# Triton X-100-soluble proteins of vehicle-treated human pancreatic islets [1-511 of 6137]

Human pancreatic islets were cultured with DMSO vehicle and lysed in Triton X-100 buffer. The detergent-soluble supernatant was profiled by TMT mass spectrometry. This fraction holds most cytosolic, secretory-granule and organelle proteins, while chromatin and aggregates are left in the pellet.

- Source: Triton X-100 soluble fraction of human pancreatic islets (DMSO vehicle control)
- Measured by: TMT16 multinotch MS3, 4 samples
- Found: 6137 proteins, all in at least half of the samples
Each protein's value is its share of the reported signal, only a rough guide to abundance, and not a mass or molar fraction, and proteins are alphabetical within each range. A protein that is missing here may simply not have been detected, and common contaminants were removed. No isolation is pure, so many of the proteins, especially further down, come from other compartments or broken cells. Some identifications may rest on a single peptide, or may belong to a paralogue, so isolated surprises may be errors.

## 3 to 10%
- GCG

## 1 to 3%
- ACTB
- ALDH1A1
- GAPDH
- INS
- SST

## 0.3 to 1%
- ALDOA
- ANXA5
- ATP5F1A
- CALM1
- CALR
- CHGA
- CHGB
- CLU
- CPE
- EEF1A1
- ENO1
- HADH
- HNRNPK
- HSP90AA1
- HSP90B1
- HSPA5
- HSPA8
- P4HB
- PDIA3
- PEBP1
- PFN1
- PGK1
- PKM
- PPIA
- PRDX5
- SCG2
- SCGN
- SLC25A5
- SOD1
- TUBA1A
- TUBA4A
- TUBB
- VGF
- YWHAE

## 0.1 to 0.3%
- ACAT1
- ACLY
- ACTN4
- AHSG
- ANXA2
- ANXA4
- ANXA6
- ARF3
- ATP5F1B
- ATP5IF1
- ATP5MC1
- CANX
- CFL1
- CLTC
- COX4I1
- COX5A
- COX5B
- CTSD
- DBI
- DPYSL2
- ECHS1
- EEF1A2
- EEF1B2
- EEF1G
- EEF2
- EIF4A2
- EIF5A
- ERP29
- ETFA
- GDI2
- GPI
- GSN
- GSTP1
- H1-4
- HMGB1
- HNRNPA2B1
- HSP90AB1
- HSPA1A
- HSPA9
- HSPB1
- HSPD1
- HSPE1
- HYOU1
- KRT18
- KRT8
- LDHA
- MDH1
- MDH2
- MIF
- MSN
- MT-CO2
- NCL
- NME2
- NPM1
- NUCB2
- NUCKS1
- PARK7
- PCBP1
- PCSK1
- PCSK1N
- PDIA6
- PGAM1
- PHPT1
- PPIB
- PRDX1
- PRDX2
- PRDX3
- PSAP
- PTMA
- RAB10
- RAB1B
- RAN
- RPL15
- RPL3
- RPL7A
- RPL8
- RPLP1
- RPLP2
- RPS11
- RPS3A
- RPS4X
- RPS6
- RPS8
- RPS9
- RRBP1
- S100A11
- S100A6
- SCG3
- SCG5
- SLC25A3
- SLC25A6
- ST13
- TAGLN
- TAGLN2
- TALDO1
- TMED2
- TMSB4X
- TPD52
- TPI1
- TPM3
- TPRKB
- TRAPPC9
- TTR
- TUBB4B
- TXN
- UBA1
- UCHL1
- VAT1
- VCP
- VDAC1
- VDAC2
- YWHAQ
- YWHAZ

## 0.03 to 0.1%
- AARS1
- ACAA2
- ACADVL
- ACO2
- ACTG1
- ACTN1
- ACTR1A
- ACTR3
- ADH5
- AK1
- AK2
- AKR1A1
- AKR1B1
- AKR1C1
- AKR7A2
- ALB
- ALDH1L1
- ALDH9A1
- ALDOC
- ANP32A
- ANXA7
- APMAP
- ARCN1
- ARF4
- ARFIP1
- ARHGAP1
- ARHGDIA
- ARL6IP5
- ARL8B
- ARPC2
- ARPC4
- ATP1A1
- ATP2A3
- ATP5F1C
- ATP5F1D
- ATP5F1E
- ATP5ME
- ATP5MG
- ATP5PB
- ATP5PD
- ATP5PF
- ATP5PO
- ATP6V1A
- ATP6V1B2
- ATP6V1E1
- B2M
- BCAP31
- BCR
- CAND1
- CAP1
- CAPN1
- CAPZB
- CARHSP1
- CCNK
- CCT2
- CCT3
- CCT4
- CCT5
- CCT6A
- CCT7
- CCT8
- CD59
- CDC42
- CIAO3
- CKAP5
- CKB
- CKMT1A
- CLIC1
- CMPK1
- CNDP2
- COPB1
- COPB2
- COPG1
- COTL1
- COX6B1
- COX7A2
- CRIP2
- CRMP1
- CRYZ
- CS
- CSRP1
- CST3
- CSTB
- CTSB
- CTSZ
- CYB5R3
- DDOST
- DDX17
- DECR1
- DLD
- DLST
- DPP7
- DYNC1H1
- ECH1
- EEF1D
- EIF3E
- ENO2
- EPHX1
- ERO1B
- ERP44
- ESD
- ESYT1
- ETFB
- EZR
- FABP5
- FH
- FKBP1A
- FKBP2
- FKBP3
- FLNB
- FUBP1
- GAA
- GANAB
- GC
- GDI1
- GFPT1
- GLO1
- GLOD4
- GLUD1
- GNAS
- GNB1
- GNS
- GPD1
- GSS
- GSTA1
- GSTM3
- GSTO1
- H1-10
- H2AC11
- H2BC12
- H3-3A
- H4C1
- HADHA
- HADHB
- HBB
- HDGF
- HDHD2
- HEBP2
- HEXB
- HINT1
- HMGN2
- HNRNPA1
- HNRNPD
- HNRNPU
- HPRT1
- HSD17B10
- HSD17B12
- HSPA4
- IDH1
- IDH2
- ILF2
- IPO4
- IQGAP1
- KHSRP
- KIAA1755
- KRT19
- LAMP1
- LARP7
- LASP1
- LGALS3BP
- LIMA1
- LMAN1
- LMNA
- LTA4H
- MAN1A1
- MAPRE1
- MAPRE3
- MARCKS
- MDN1
- MGST3
- MYDGF
- MYH9
- MYL6
- NAMPT
- NANS
- NAP1L1
- NCF2
- NDUFS3
- NEDD8
- NENF
- NIBAN2
- NNMT
- NONO
- NPC2
- NSF
- OTUB1
- PA2G4
- PAM
- PAPSS2
- PCBP2
- PCMT1
- PCSK2
- PDIA4
- PFKFB2
- PFKM
- PFN2
- PGD
- PGM1
- PHB1
- PHB2
- PLD3
- PPA1
- PPA2
- PPP2R1A
- PPY
- PRDX4
- PRDX6
- PRKCSH
- PRPS1
- PSMA7
- PSME1
- PTBP1
- PTGES3
- PTMS
- QDPR
- QPCT
- RAB11B
- RAB14
- RAB1A
- RAB2A
- RAB3B
- RAB3D
- RAB7A
- RAC1
- RACK1
- RAD23B
- RAP1A
- RBP1
- RCN1
- RHOA
- RORA
- RPL10
- RPL10A
- RPL11
- RPL12
- RPL13
- RPL13A
- RPL14
- RPL17
- RPL18
- RPL18A
- RPL19
- RPL21
- RPL22
- RPL23
- RPL23A
- RPL24
- RPL26
- RPL27
- RPL27A
- RPL28
- RPL29
- RPL31
- RPL32
- RPL34
- RPL35
- RPL35A
- RPL37
- RPL4
- RPL5
- RPL6
- RPL7
- RPL9
- RPLP0
- RPN1
- RPN2
- RPS10
- RPS12
- RPS13
- RPS14
- RPS15A
- RPS16
- RPS18
- RPS19
- RPS2
- RPS20
- RPS21
- RPS23
- RPS24
- RPS25
- RPS27
- RPS27A
- RPS28
- RPS3
- RPS5
- RPS7
- RPSA
- RTCB
- RTN4
- SAR1B
- SARS1
- SCARB2
- SCP2
- SCRN1
- SEC22B
- SEC31A
- SEPTIN2
- SERPINB1
- SERPINB6
- SERPINH1
- SET
- SFPQ
- SH3BGRL
- SH3BGRL3
- SLC25A1
- SLC25A4
- SLC3A2
- SND1
- SNRPD3
- SORD
- SRP14
- SRSF2
- SSB
- SSR1
- SSR3
- STIP1
- STXBP1
- SUB1
- SUCLA2
- SURF4
- SYNCRIP
- TBCA
- TCP1
- TGM2
- THOP1
- TIMP1
- TKT
- TLN1
- TLN2
- TMED10
- TMED9
- TMEM109
- TMSB10
- TPM4
- TPP1
- TPT1
- TSTD1
- TUBB3
- TUBGCP6
- TUFM
- UBA6
- UBE2L3
- UBE2N
- UBE2V1
- UFM1
- UPF1
- UQCRB
- UQCRC1
- USO1
- VAMP2
- VDAC3
- WDR11
- XRCC5
- XRCC6
- YWHAB
- YWHAG
- YWHAH
- ZNF800

Pro-glucagon and insulin lead the list and somatostatin ranks high, which reflects the alpha, beta and delta cells of the islet. Granule proteins such as chromogranins, secretogranins, carboxypeptidase E and VGF also rank high, as do ER chaperones (BiP, endoplasmin, calreticulin, protein disulfide-isomerases) that serve the heavy load of hormone synthesis.